Title: BFSP1 – Filensin in Homo sapiens

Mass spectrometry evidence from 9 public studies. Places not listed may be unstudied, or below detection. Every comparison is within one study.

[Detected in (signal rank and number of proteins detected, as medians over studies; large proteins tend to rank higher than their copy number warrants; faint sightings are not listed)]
* lens: rank 10 of 880 (2 studies)
* anterior lens capsule: rank 270 of 5500 (1 study)
* tonsil: rank 2900 of 5000 (1 study)
* brain: rank 3700 of 6300 (1 study)

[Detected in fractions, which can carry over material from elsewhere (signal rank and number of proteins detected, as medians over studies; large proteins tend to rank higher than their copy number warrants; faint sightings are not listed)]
* lens, urea-insoluble fraction: rank 5 of 400 (1 study)
* retina, lysis buffer extract: rank 900 of 4400 (1 study)
* retina, RIPA buffer extract: rank 990 of 4600 (1 study)
* hippocampus, lysis buffer extract: rank 1100 of 4300 (1 study)

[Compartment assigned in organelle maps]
* centrosome: HEK293 cells

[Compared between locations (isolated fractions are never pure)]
* nucleus vs cytosol [human neural stem cells]: 2.4× lower (n=4)